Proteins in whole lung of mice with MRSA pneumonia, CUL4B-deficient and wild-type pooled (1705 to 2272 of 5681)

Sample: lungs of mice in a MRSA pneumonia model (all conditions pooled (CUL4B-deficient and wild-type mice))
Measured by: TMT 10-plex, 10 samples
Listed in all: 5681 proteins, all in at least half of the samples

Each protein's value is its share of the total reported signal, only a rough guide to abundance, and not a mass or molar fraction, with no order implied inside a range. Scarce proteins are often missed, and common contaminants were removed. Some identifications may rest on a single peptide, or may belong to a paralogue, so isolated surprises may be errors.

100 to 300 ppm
Alanyl-tRNA editing protein Aarsd1 (Aarsd1)
Phospholipid-transporting ATPase ABCA3 (Abca3)
ABRA C-terminal-like protein (Abracl)
Isobutyryl-CoA dehydrogenase, mitochondrial (Acad8)
Cis-aconitate decarboxylase (Acod1)
Acyl-coenzyme A thioesterase 13 (Acot13)
Lysophosphatidic acid phosphatase type 6 (Acp6)
N-acyl-L-amino-acid amidohydrolase (Acy1)
Adhesion G protein-coupled receptor E5 (Adgre5)
Adiponectin (Adipoq)
ADP-ribosylhydrolase ARH3 (Adprs)
Arf-GAP domain and FG repeat-containing protein 1 (Agfg1)
Protein argonaute-1 (Ago1)
S-adenosylhomocysteine hydrolase-like protein 1 (Ahcyl1)
Aminoacyl tRNA synthase complex-interacting multifunctional protein 2 (Aimp2)
RAC-alpha serine/threonine-protein kinase (Akt1)
RAC-beta serine/threonine-protein kinase (Akt2)
Retinal dehydrogenase 2 (Aldh1a2)
Aldehyde dehydrogenase X, mitochondrial (Aldh1b1)
Aldehyde dehydrogenase family 3 member B1 (Aldh3b1)
Polyunsaturated fatty acid lipoxygenase ALOX12 (Alox12)
Amidohydrolase domain-containing protein 2 (Amdhd2)
AMP deaminase 2 (Ampd2)
AP-1 complex subunit gamma (Ap1g1)
AP-3 complex subunit mu-1 (Ap3m1)
Apolipoprotein D (Apod)
Amyloid-beta A4 protein (App)
Guanine nucleotide exchange factor H1 (Arhgef2)
Rho guanine nucleotide exchange factor 6 (Arhgef6)
Arylsulfatase B (Arsb)
Aspartyl/asparaginyl beta-hydroxylase (Asph)
Sodium/potassium-transporting ATPase subunit beta-1 (Atp1b1)
V-type proton ATPase subunit D (Atp6v1d)
V-type proton ATPase subunit F (Atp6v1f)
Complement component 1 Q subcomponent-binding protein, mitochondrial (C1qbp)
C4b-binding protein (C4bpa)
Calcium-regulated heat stable protein 1 (Carhsp1)
F-actin-uncapping protein LRRC16A (Carmil1)
Caspase-6 (Casp6)
Coiled-coil domain-containing protein 22 (Ccdc22)
Coiled-coil domain-containing protein 6 (Ccdc6)
H-2 class II histocompatibility antigen gamma chain (Cd74)
Cell division cycle 5-like protein (Cdc5l)
Cadherin-1 (Cdh1)
Cyclin-dependent kinase 6 (Cdk6)
CUGBP Elav-like family member 2 (Celf2)
Carboxylic ester hydrolase (Ces2g)
Acidic mammalian chitinase (Chia)
Charged multivesicular body protein 2b (Chmp2b)
Charged multivesicular body protein 4b (Chmp4b)
Carboxymethylenebutenolidase homolog (Cmbl)
CCR4-NOT transcription complex subunit 1 (Cnot1)
2',3'-cyclic-nucleotide 3'-phosphodiesterase (Cnp)
Protein canopy homolog 2 (Cnpy2)
Protein canopy homolog 3 (Cnpy3)
CB1 cannabinoid receptor-interacting protein 1 (Cnrip1)
Collagen alpha-1(XII) chain (Col12a1)
Collagen alpha-1(VI) chain (Col6a1)
Coatomer subunit gamma-2 (Copg2)
COP9 signalosome complex subunit 2 (Cops2)
COP9 signalosome complex subunit 8 (Cops8)
Oxygen-dependent coproporphyrinogen-III oxidase, mitochondrial (Cpox)
Carboxypeptidase Q (Cpq)
Cysteine-rich protein 1 (Crip1)
Ketimine reductase mu-crystallin (Crym)
Cystatin-C (Cst3)
C-terminal-binding protein 2 (Ctbp2)
Carboxypeptidase (Ctsa)
Cullin-2 (Cul2)
NADH-cytochrome b5 reductase 1 (Cyb5r1)
Cytochrome P450 (Cyp2d22)
Dynactin subunit 4 (Dctn4)
DCN1-like protein 1 (Dcun1d1)
ATP-dependent RNA helicase DDX39A (Ddx39a)
Trans-1,2-dihydrobenzene-1,2-diol dehydrogenase (Dhdh)
Dehydrogenase/reductase SDR family member 1 (Dhrs1)
DIS3-like exonuclease 2 (Dis3l2)
DnaJ homolog subfamily A member 4 (Dnaja4)
DnaJ homolog subfamily B member 1 (Dnajb1)
DnaJ homolog subfamily B member 11 (Dnajb11)
DnaJ homolog subfamily C member 7 (Dnajc7)
Dynamin-1-like protein (Dnm1l)
Dedicator of cytokinesis protein 7 (Dock7)
Dynein light chain 2, cytoplasmic (Dynll2)
Endothelin-converting enzyme 1 (Ece1)
Ethylmalonyl-CoA decarboxylase (Echdc1)
Elongation factor 1-alpha 2 (Eef1a2)
Eukaryotic translation initiation factor 4C (Eif1a)
Eukaryotic initiation factor 4A-II (Eif4a2)
Eukaryotic translation initiation factor 6 (Eif6)
Neutrophil elastase (Elane)
Endoplasmic reticulum membrane protein complex subunit 7 (Emc7)
Echinoderm microtubule-associated protein-like 4 (Eml4)
Ectonucleoside triphosphate diphosphohydrolase 1 (Entpd1)
EGF domain-specific O-linked N-acetylglucosamine transferase (Eogt)
Epiplakin (Eppk1)
Eosinophil peroxidase (Epx)
Enhancer of rudimentary homolog (Erh)
Fatty acid-binding protein, liver (Fabp1)
Protein FAM3C (Fam3c)
40S ribosomal protein S30 (Fau)
Four and a half LIM domains protein 3 (Fhl3)
FK506-binding protein 15 (Fkbp15)
Flotillin-2 (Flot2)
Ketosamine-3-kinase (Fn3krp)
Formin-binding protein 1-like (Fnbp1l)
RNA-binding protein FXR1 (Fxr1)
N-acetylgalactosamine kinase (Galk2)
Guanylate-binding protein 9 (Gbp9)
Glutaryl-CoA dehydrogenase, mitochondrial (Gcdh)
Stalled ribosome sensor GCN1 (Gcn1)
Elongation factor G, mitochondrial (Gfm1)
Glutaredoxin-3 (Glrx3)
Predicted pseudogene 10320 (Gm10320)
Ganglioside GM2 activator (Gm2a)
GDP-mannose 4,6 dehydratase (Gmds)
Mannose-1-phosphate guanylyltransferase regulatory subunit alpha (Gmppa)
Guanine nucleotide-binding protein G(s) subunit alpha isoforms XLas (Gnas)
Golgi reassembly-stacking protein 2 (Gorasp2)
Retinoic acid-induced protein 3 (Gprc5a)
Progranulin (Grn)
Gasdermin-D (Gsdmd)
Histone H3.2 (H3c2)
Very-long-chain (3R)-3-hydroxyacyl-CoA dehydratase 3 (Hacd3)
Hydroxyacylglutathione hydrolase, mitochondrial (Hagh)
Heat shock 70 kDa protein 12A (Hspa12a)
Antiviral innate immune response effector IFIT1 (Ifit1)
Immunoglobulin kappa constant (Igkc)
Immunity-related GTPase family M protein 3 (Igtp)
Interleukin-36 gamma (Il36g)
Integrin-linked kinase-associated serine/threonine phosphatase 2C (Ilkap)
Integrin alpha-V (Itgav)
Integrin beta-2-like protein (Itgb2l)
Inosine triphosphate pyrophosphatase (Itpa)
Intersectin-2 (Itsn2)
Endoribonuclease LACTB2 (Lactb2)
Lysosome-associated membrane glycoprotein 1 (Lamp1)
La-related protein 1 (Larp1)
Protein lin-7 homolog C (Lin7c)
Serine/threonine-protein kinase LMTK2 (Lmtk2)
U6 snRNA-associated Sm-like protein LSm4 (Lsm4)
Latexin (Lxn)
Dual-specificity mitogen-activated protein kinase kinase 2 (Map2k2)
Microtubule-associated protein RP/EB family member 2 (Mapre2)
Microtubule-associated protein RP/EB family member 3 (Mapre3)
DNA replication licensing factor MCM3 (Mcm3)
DNA replication licensing factor MCM4 (Mcm4)
DNA replication licensing factor MCM5 (Mcm5)
DNA replication licensing factor MCM7 (Mcm7)
Mini-chromosome maintenance complex-binding protein (Mcmbp)
Monoglyceride lipase (Mgll)
Transport and Golgi organization protein 1 homolog (Mia3)
Neprilysin (Mme)
Myotubularin-related protein 12 (Mtmr12)
Myosin regulatory light chain 11 (Myl11)
Myosin regulatory light chain 2, atrial isoform (Myl7)
NAD kinase (Nadk)
Nicotinate phosphoribosyltransferase (Naprt)
Nuclear autoantigenic sperm protein (Nasp)
Cytoplasmic protein NCK2 (Nck2)
NADH dehydrogenase [ubiquinone] 1 alpha subcomplex subunit 10, mitochondrial (Ndufa10)
NADH dehydrogenase [ubiquinone] 1 alpha subcomplex subunit 9, mitochondrial (Ndufa9)
NADH dehydrogenase [ubiquinone] iron-sulfur protein 3, mitochondrial (Ndufs3)
NADH dehydrogenase [ubiquinone] iron-sulfur protein 6, mitochondrial (Ndufs6)
NADH dehydrogenase [ubiquinone] iron-sulfur protein 7, mitochondrial (Ndufs7)
Protein NipSnap homolog 1 (Nipsnap1)
Neurolysin, mitochondrial (Nln)
Nuclear pore complex protein Nup153 (Nup153)
Dynamin-like GTPase OPA1, mitochondrial (Opa1)
OTU domain-containing protein 7B (Otud7b)
Ig heavy chain V-III region U61 (P01797)
Ig heavy chain V region AC38 205.12 (P06330)
Polyadenylate-binding protein 2 (Pabpn1)
Bifunctional 3'-phosphoadenosine 5'-phosphosulfate synthase 1 (Papss1)
Gamma-parvin (Parvg)
Protocadherin 1 (Pcdh1)
Phosphoenolpyruvate carboxykinase, cytosolic [GTP] (Pck1)
CTP:phosphoethanolamine cytidylyltransferase (Pcyt2)
2',5'-phosphodiesterase 12 (Pde12)
PDZ and LIM domain protein 3 (Pdlim3)
PDZ and LIM domain protein 7 (Pdlim7)
Pyruvate dehydrogenase phosphatase regulatory subunit, mitochondrial (Pdpr)
Prefoldin subunit 5 (Pfdn5)
6-phosphofructo-2-kinase/fructose-2,6-bisphosphatase 2 (Pfkfb2)
Peptidoglycan recognition protein 1 (Pglyrp1)
Phosphatase and actin regulator 4 (Phactr4)
Pleckstrin homology-like domain family B member 2 (Phldb2)
Peptidyl-prolyl cis-trans isomerase NIMA-interacting 1 (Pin1)
1-phosphatidylinositol 4,5-bisphosphate phosphodiesterase beta-3 (Plcb3)
Plexin-B2 (Plxnb2)
Mitochondrial-processing peptidase subunit alpha (Pmpca)
Podocalyxin (Podxl)
DNA-directed RNA polymerase II subunit RPB2 (Polr2b)
Liprin-beta-1 (Ppfibp1)
Peptidyl-prolyl cis-trans isomerase (Ppih)
Peptidyl-prolyl cis-trans isomerase-like 1 (Ppil1)
Protein phosphatase 1 regulatory subunit 12C (Ppp1r12c)
Serine/threonine-protein phosphatase 2A 56 kDa regulatory subunit (Ppp2r5d)
Acetyl-CoA carboxylase kinase (Prkaa1)
Protein arginine N-methyltransferase 5 (Prmt5)
Pre-mRNA-processing factor 40 homolog A (Prpf40a)
Myeloblastin (Prtn3)
26S proteasome non-ATPase regulatory subunit 8 (Psmd8)
Proteasome activator complex subunit 3 (Psme3)
Tyrosine-protein phosphatase non-receptor type 1 (Ptpn1)
Ras-related protein Rab-35 (Rab35)
Ras-related protein Rab-3D (Rab3d)
Ras-related protein Rab-8B (Rab8b)
Rab GTPase-binding effector protein 1 (Rabep1)
Rab GTPase-activating protein 1 (Rabgap1)
Ran-binding protein 3 (Ranbp3)
Ras-related protein Rap-1A (Rap1a)
Reticulocalbin-1 (Rcn1)
Ribonuclease T2-B (Rnaset2b)
Large ribosomal subunit protein eL29 (Rpl29)
Large ribosomal subunit protein eL38 (Rpl38)
Small ribosomal subunit protein eS21 (Rps21)
Small ribosomal subunit protein uS14 (Rps29)
Ras-related protein R-Ras2 (Rras2)
Reticulon-3 (Rtn3)
Protein S100-A6 (S100a6)
Serum amyloid A-1 protein (Saa1)
Phosphatidylinositol-3-phosphatase SAC1 (Sacm1l)
Sciellin (Scel)
Uteroglobin (Scgb1a1)
Selenocysteine lyase (Scly)
Secernin-1 (Scrn1)
Sec24-related gene family, member D (S. cerevisiae) (Sec24d)
Selenide, water dikinase 1 (Sephs1)
Protein Z-dependent protease inhibitor (Serpina10)
Heparin cofactor 2 (Serpind1)
Pigment epithelium-derived factor (Serpinf1)
Pulmonary surfactant-associated protein B (Sftpb)
SH3 and multiple ankyrin repeat domains protein 3 (Shank3)
Serine hydroxymethyltransferase (Shmt1)
Zinc transporter SLC39A7 (Slc39a7)
Small nuclear ribonucleoprotein-associated protein B (Snrpb)
Beta-2-syntrophin (Sntb2)
Sorting nexin-9 (Snx9)
Sortilin (Sort1)
SPARC-like protein 1 (Sparcl1)
Proto-oncogene tyrosine-protein kinase Src (Src)
Sarcalumenin (Srl)
Serine/arginine-rich-splicing factor 4 (Srsf4)
Cohesin subunit SA-2 (Stag2)
Signal transducer and transcription activator 6 (Stat6)
Stromal interaction molecule 1 (Stim1)
Serine/threonine-protein kinase 10 (Stk10)
Striatin-interacting protein 1 (Strip1)
Dolichyl-diphosphooligosaccharide--protein glycotransferase (Stt3b)
Syntaxin-binding protein 2 (Stxbp2)
Sulfotransferase 1 family member D1 (Sult1d1)
Small ubiquitin-related modifier 2 (Sumo2)
TBC1 domain family member 13 (Tbc1d13)
F-box-like/WD repeat-containing protein TBL1XR1 (Tbl1xr1)
Transcription elongation regulator 1 (Tcerg1)
Transferrin receptor protein 1 (Tfrc)
Transmembrane emp24 domain-containing protein 2 (Tmed2)
Transmembrane emp24 domain-containing protein 9 (Tmed9)
Transportin-1 (Tnpo1)
Tumor protein D54 (Tpd52l2)
Trafficking protein particle complex 8 (Trappc8)
Tripartite motif-containing protein 16 (Trim16)
E3 ubiquitin/ISG15 ligase TRIM25 (Trim25)
Cdc42-interacting protein 4 (Trip10)
Thyroid hormone receptor interactor 11 (Trip11)
Thioredoxin-disulfide reductase (Txnrd2)
Ubiquilin-1 (Ubqln1)
Ubiquilin-2 (Ubqln2)
Ubiquitin-fold modifier-conjugating enzyme 1 (Ufc1)
UDP-glucuronosyltransferase 1A7 (Ugt1a7)
Protein unc-45 homolog A (Unc45a)
Cytochrome b-c1 complex subunit 7 (Uqcrb)
Cytochrome b-c1 complex subunit 8 (Uqcrq)
Vacuolar protein-sorting-associated protein 36 (Vps36)
WASH complex subunit 5 (Washc5)
WW domain-binding protein 2 (Wbp2)
Y-box-binding protein 1 (Ybx1)
Synaptobrevin homolog YKT6 (Ykt6)
YTH domain-containing family protein 3 (Ythdf3)
Zinc finger CCCH-type antiviral protein 1 (Zc3hav1)

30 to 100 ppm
AP2-associated protein kinase 1 (Aak1)
ATP-binding cassette sub-family F member 1 (Abcf1)
sn-1-specific diacylglycerol lipase ABHD11 (Abhd11)
Golgi resident protein GCP60 (Acbd3)
Acylphosphatase-2 (Acyp2)
1-acyl-sn-glycerol-3-phosphate acyltransferase gamma (Agpat3)
Alkylglycerone-phosphate synthase (Agps)
Aldo-keto reductase family 1 member C13 (Akr1c13)
Fructose-bisphosphate aldolase B (Aldob)
Polyunsaturated fatty acid lipoxygenase ALOX15 (Alox15)
THO complex subunit 4 (Alyref)
Ankyrin repeat and SAM domain containing 1 (Anks1)
Aminopeptidase N (Anpep)
Annexin A8 (Anxa8)
AP-3 complex subunit delta-1 (Ap3d1)
Apolipoprotein C-I (Apoc1)
Serine/threonine-protein kinase A-Raf (Araf)
ADP-ribosylation factor GTPase-activating protein 1 (Arfgap1)
Brefeldin A-inhibited guanine nucleotide-exchange protein 2 (Arfgef2)
Rho GTPase-activating protein 17 (Arhgap17)
PRA1 family protein 3 (Arl6ip5)
ATP synthase F(1) complex subunit delta, mitochondrial (Atp5f1d)
Phospholipid-transporting ATPase (Atp8a1)
Ataxin-2 (Atxn2)
Methylglutaconyl-CoA hydratase, mitochondrial (Auh)
BRISC and BRCA1-A complex member 1 (Babam1)
Brain-specific angiogenesis inhibitor 1-associated protein 2 (Baiap2)
Protein bicaudal D homolog 2 (Bicd2)
BSD domain-containing protein 1 (Bsdc1)
Complement component C8 gamma chain (C8g)
Voltage-dependent calcium channel subunit alpha-2/delta-1 (Cacna2d1)
Calcyclin-binding protein (Cacybp)
Calcium/calmodulin-dependent protein kinase type 1 (Camk1)
CD5 antigen-like (Cd5l)
CD63 antigen (Cd63)
Serine/threonine-protein kinase MRCK beta (Cdc42bpb)
Cadherin-13 (Cdh13)
Cysteine dioxygenase type 1 (Cdo1)
Protein CDV3 (Cdv3)
Centrin-2 (Cetn2)
Chitinase-like protein 4 (Chil4)
Charged multivesicular body protein 5 (Chmp5)
CLIP-associating protein 2 (Clasp2)
CAP-Gly domain-containing linker protein 2 (Clip2)
ATP-dependent Clp protease proteolytic subunit, mitochondrial (Clpp)
Clustered mitochondria protein homolog (Cluh)
CCHC-type zinc finger nucleic acid binding protein (Cnbp)
Collagen alpha-1(I) chain (Col1a1)
Collagen alpha-2(IV) chain (Col4a2)
Collagen alpha-2(VI) chain (Col6a2)
Cytochrome c oxidase subunit 5A, mitochondrial (Cox5a)
Serine/threonine-protein phosphatase CPPED1 (Cpped1)
Quinone oxidoreductase-like protein 1 (Cryzl1)
Casein kinase II subunit beta (Csnk2b)
Cysteine and glycine-rich protein 2 (Csrp2)
Cystatin domain-containing 4 (Cstdc4)
Cleavage stimulation factor subunit 2 (Cstf2)
Cathepsin S (Ctss)
Cytochrome b5 type B (Cyb5b)
Cytochrome b-245 light chain (Cyba)
Disabled homolog 2 (Dab2)
RNA helicase (Ddx23)
ATP-dependent RNA helicase DDX42 (Ddx42)
Protein DEK (Dek)
Density-regulated protein (Denr)
DNA fragmentation factor subunit alpha (Dffa)
ATP-dependent RNA helicase DHX29 (Dhx29)
DnaJ heat shock protein family (Hsp40) member C13 (Dnajc13)
Dedicator of cytokinesis protein 1 (Dock1)
Dedicator of cytokinesis protein 2 (Dock2)
Dedicator of cytokinesis protein 9 (Dock9)
Dihydropyrimidinase-related protein 5 (Dpysl5)
Proteasome adapter and scaffold protein ECM29 (Ecpas)
EH domain-containing protein 3 (Ehd3)
Peroxisomal bifunctional enzyme (Ehhadh)
Elongin-C (Eloc)
EMILIN-1 (Emilin1)
Echinoderm microtubule-associated protein-like 3 (Eml3)
Enolase-phosphatase E1 (Enoph1)
Erbb2ip protein (Erbin)
Exocyst complex component 7 (Exoc7)
Coagulation factor XII (F12)
Protein FAM136A (Fam136a)
Fibroblast growth factor 1 (Fgf1)
Tyrosine-protein kinase Fgr (Fgr)
Peptidyl-prolyl cis-trans isomerase FKBP7 (Fkbp7)
Frataxin, mitochondrial (Fxn)
GA-binding protein alpha chain (Gabpa)
GTPase-activating protein and VPS9 domain-containing protein 1 (Gapvd1)
PDZ domain-containing protein GIPC2 (Gipc2)
Beta-galactosidase (Glb1)
Glyceraldehyde-3-phosphate dehydrogenase (Gm3839)
Glia maturation factor beta (Gmfb)
Guanine nucleotide-binding protein subunit alpha-11 (Gna11)
Gephyrin (Gphn)
Glutathione peroxidase 7 (Gpx7)
Glutathione S-transferase theta-2 (Gstt2)
Interferon-induced very large GTPase 1 (Gvin1)
Histone H1.2 (H1-2)
Histone deacetylase 1 (Hdac1)
Probable E3 ubiquitin-protein ligase HERC4 (Herc4)
Adenosine 5'-monophosphoramidase HINT2 (Hint2)
Hydroxymethylglutaryl-CoA synthase, cytoplasmic (Hmgcs1)
Hmgn2 protein (Hmgn2)
Heme oxygenase 2 (Hmox2)
Histamine N-methyltransferase (Hnmt)
Insulin-like growth factor-binding protein 7 (Igfbp7)
Interferon regulatory factor 3 (Irf3)
IST1 homolog (Ist1)
Intersectin-1 (Itsn1)
Kinesin light chain 4 (Klc4)
Glutathione S-transferase LANCL1 (Lancl1)
Leucine carboxyl methyltransferase 1 (Lcmt1)
Low-density lipoprotein receptor (Ldlr)
Galectin-3-binding protein (Lgals3bp)
Legumain (Lgmn)
Lysosomal acid lipase/cholesteryl ester hydrolase (Lipa)
Lysophosphatidylcholine acyltransferase 1 (Lpcat1)
U6 snRNA-associated Sm-like protein LSm6 (Lsm6)
Lymphatic vessel endothelial hyaluronic acid receptor 1 (Lyve1)
Dolichyl-diphosphooligosaccharide--protein glycosyltransferase subunit MAGT1 (Magt1)
Alpha-mannosidase 2 (Man2a1)
Lysosomal alpha-mannosidase (Man2b1)
Microtubule-associated protein 1S (Map1s)
Dual specificity mitogen-activated protein kinase kinase 1 (Map2k1)
Dual specificity mitogen-activated protein kinase kinase 3 (Map2k3)
Mitogen-activated protein kinase 12 (Mapk12)
MAP kinase-activated protein kinase 3 (Mapkapk3)
Muscleblind-like protein 1 (Mbnl1)
Malignant T-cell-amplified sequence 1 (Mcts1)
Methionine aminopeptidase 1 (Metap1)
MOB-like protein phocein (Mob4)
Molybdenum cofactor biosynthesis protein 1 (Mocs1)
Monofunctional C1-tetrahydrofolate synthase, mitochondrial (Mthfd1l)
Phosphatidylinositol-3,5-bisphosphate 3-phosphatase MTMR2 (Mtmr2)
Phosphatidylinositol-3,5-bisphosphate 3-phosphatase MTMR6 (Mtmr6)
Unconventional myosin-Ie (Myo1e)
Myomesin-1 (Myom1)
N-alpha-acetyltransferase 50 (Naa50)
NAD(+) kinase (Nadk2)
NADH dehydrogenase [ubiquinone] 1 beta subcomplex subunit 10 (Ndufb10)
NADH dehydrogenase [ubiquinone] 1 beta subcomplex subunit 11, mitochondrial (Ndufb11)
NADH dehydrogenase [ubiquinone] iron-sulfur protein 2, mitochondrial (Ndufs2)
NADH dehydrogenase [ubiquinone] flavoprotein 2, mitochondrial (Ndufv2)
Cysteine desulfurase (Nfs1)
Protein NipSnap homolog 3B (Nipsnap3b)
Nucleoside diphosphate kinase A (Nme1)
Glycylpeptide N-tetradecanoyltransferase 2 (Nmt2)
BOS complex subunit NOMO1 (Nomo1)
Cleavage and polyadenylation specificity factor subunit 5 (Nudt21)
Protein O-GlcNAcase (Oga)
Oxysterol-binding protein (Osbpl6)
3-oxoacyl-[acyl-carrier-protein] synthase, mitochondrial (Oxsm)
Procollagen-proline 4-dioxygenase (P4ha2)
Polyadenylate-binding protein (Pabpc4)
Palmdelphin (Palmd)
4'-phosphopantetheine phosphatase (Pank4)
Protein mono-ADP-ribosyltransferase PARP3 (Parp3)
PRKC apoptosis WT1 regulator protein (Pawr)
4a-hydroxytetrahydrobiopterin dehydratase (Pcbd2)
Programmed cell death protein 5 (Pdcd5)
Programmed cell death protein 6 (Pdcd6)
Sister chromatid cohesion protein PDS5 homolog A (Pds5a)
Pyridoxal-dependent decarboxylase domain-containing protein 1 (Pdxdc1)
N-acetylmuramoyl-L-alanine amidase (Pglyrp2)
Glucose 1,6-bisphosphate synthase (Pgm2l1)
Membrane-associated progesterone receptor component 2 (Pgrmc2)
Phosphoinositide 3-kinase regulatory subunit 4 (Pik3r4)
Peptidyl-prolyl cis-trans isomerase NIMA-interacting 4 (Pin4)
Phosphatidylinositol 5-phosphate 4-kinase type-2 alpha (Pip4k2a)
Pirin (Pir)
Phospholipase A2 (Pla2g4a)
1-phosphatidylinositol 4,5-bisphosphate phosphodiesterase (Plcb4)
Perilipin-1 (Plin1)
Pyridoxal phosphate homeostasis protein (Plpbp)
Plastin-1 (Pls1)
Phospholipid scramblase 1 (Plscr1)
Plexin domain-containing protein 2 (Plxdc2)
Mitochondrial-processing peptidase subunit beta (Pmpcb)
GDP-fucose protein O-fucosyltransferase 1 (Pofut1)
Serum paraoxonase/arylesterase 2 (Pon2)
Peptidyl-prolyl cis-trans isomerase C (Ppic)
Protein phosphatase 1 regulatory subunit 14A (Ppp1r14a)
Protein phosphatase inhibitor 2 (Ppp1r2)
Serine/threonine-protein phosphatase 4 regulatory subunit 1 (Ppp4r1)
Palmitoyl-protein thioesterase 1 (Ppt1)
PML-RARA-regulated adapter molecule 1 (Pram1)
cAMP-dependent protein kinase catalytic subunit beta (Prkacb)
5'-AMP-activated protein kinase subunit gamma-1 (Prkag1)
Prolyl-tRNA synthetase associated domain-containing protein 1 (Prorsd1)
Pre-mRNA-processing factor 6 (Prpf6)
Ribose-phosphate pyrophosphokinase 2 (Prps2)
Phosphoribosyl pyrophosphate synthase-associated protein 1 (Prpsap1)
Proteasome subunit beta (Psmb9)
26S proteasome non-ATPase regulatory subunit 9 (Psmd9)
Tyrosine-protein phosphatase non-receptor type 12 (Ptpn12)
Peroxidasin homolog (Pxdn)
Rab11 family-interacting protein 1 (Rab11fip1)
Ras-related protein Rab-22A (Rab22a)
Ras-related protein Rab-44 (Rab44)
Histone-binding protein RBBP4 (Rbbp4)
RNA-binding protein 25 (Rbm25)
RNA-binding protein 39 (Rbm39)
Transcription factor p65 (Rela)
N-acylglucosamine 2-epimerase (Renbp)
Riboflavin kinase (Rfk)
Regulator of G-protein signaling 10 (Rgs10)
Regulator of microtubule dynamics protein 3 (Rmdn3)
E3 ubiquitin-protein ligase RNF114 (Rnf114)
mRNA cap guanine-N(7) methyltransferase (Rnmt)
Replication protein A subunit (Rpa1)
Large ribosomal subunit protein eL19 (Rpl19)
Large ribosomal subunit protein eL36 (Rpl36)
Small ribosomal subunit protein uS10 (Rps20)
40S ribosomal protein S28 (Rps28)
Ribonucleoside-diphosphate reductase large subunit (Rrm1)
Serum amyloid A-3 protein (Saa3)
Secernin-2 (Scrn2)
Syndecan-4 (Sdc4)
Protein transport protein Sec61 subunit alpha isoform 1 (Sec61a1)
Selenoprotein F (Selenof)
Selenide, water dikinase 2 (Sephs2)
Splicing factor 3B subunit 6 (Sf3b6)
Sphingosine-1-phosphate lyase 1 (Sgpl1)
SH3 and PX domain-containing protein 2B (Sh3pxd2b)
Paired amphipathic helix protein Sin3a (Sin3a)
NAD-dependent protein deacetylase sirtuin-2 (Sirt2)
Superkiller complex protein 3 (Skic3)
Superkiller complex protein 8 (Skic8)
Sickle tail protein (Skt)
Mitochondrial carnitine/acylcarnitine carrier protein (Slc25a20)
Solute carrier family 2, facilitated glucose transporter member 3 (Slc2a3)
Choline transporter-like protein (Slc44a2)
Stromal membrane-associated protein 2 (Smap2)
SWI/SNF-related matrix-associated actin-dependent regulator of chromatin subfamily A member 4 (Smarca4)
SWI/SNF-related matrix-associated actin-dependent regulator of chromatin subfamily B member 1 (Smarcb1)
Structural maintenance of chromosomes flexible hinge domain-containing protein 1 (Smchd1)
U2 small nuclear ribonucleoprotein A' (Snrpa1)
Nuclear autoantigen Sp-100 (Sp100)
Cytospin-B (Specc1)
SLIT-ROBO Rho GTPase-activating protein 2 (Srgap2)
Spermidine synthase (Srm)
Serine/arginine repetitive matrix protein 2 (Srrm2)
Serine/arginine-rich splicing factor 6 (Srsf6)
START domain-containing protein 10 (Stard10)
Metalloreductase STEAP4 (Steap4)
Striatin-4 (Strn4)
Dolichyl-diphosphooligosaccharide--protein glycosyltransferase subunit STT3A (Stt3a)
Synaptophysin-like protein 1 (Sypl1)
Transforming acidic coiled-coil-containing protein 2 (Tacc2)
Antigen peptide transporter 1 (Tap1)
Antigen peptide transporter 2 (Tap2)
TBC1 domain family member 15 (Tbc1d15)
TBC1 domain family member 9B (Tbc1d9b)
Tubulin-specific chaperone D (Tbcd)
Tectonin beta-propeller repeat-containing protein 1 (Tecpr1)
Very-long-chain enoyl-CoA reductase (Tecr)
Nucleolysin TIAR (Tial1)
Mitochondrial import inner membrane translocase subunit TIM44 (Timm44)
Triokinase/FMN cyclase (Tkfc)
Transmembrane 9 superfamily member 3 (Tm9sf3)
Cell cycle control protein 50A (Tmem30a)
TOM1-like protein 2 (Tom1l2)
Mitochondrial import receptor subunit TOM34 (Tomm34)
Tripeptidyl-peptidase 1 (Tpp1)
Trafficking protein particle complex subunit 3 (Trappc3)
TRIO and F-actin-binding protein (Triobp)
Elongation factor Ts, mitochondrial (Tsfm)
Translin (Tsn)
Tubulin alpha-8 chain (Tuba8)
Twinfilin-1 (Twf1)
Thioredoxin domain-containing protein 12 (Txndc12)
Splicing factor U2AF 65 kDa subunit (U2af2)
Uveal autoantigen with coiled-coil domains and ankyrin repeats (Uaca)
Ubiquitin-like modifier-activating enzyme 5 (Uba5)
Ubiquitin-conjugating enzyme E2 H (Ube2h)
Ubiquitin-conjugating enzyme E2 K (Ube2k)
Ubiquitin-conjugating enzyme E2 variant 2 (Ube2v2)
Ubiquitin-like domain-containing CTD phosphatase 1 (Ublcp1)
UBX domain-containing protein 1 (Ubxn1)
Ubiquitin-fold modifier 1 (Ufm1)
Uroporphyrinogen-III synthase (Uros)
Actin-binding protein WASF2 (Wasf2)
WD repeat-containing protein 37 (Wdr37)
Y-box-binding protein 3 (Ybx3)
Zinc finger protein ZPR1 (Zpr1)
Zinc finger Ran-binding domain-containing protein 2 (Zranb2)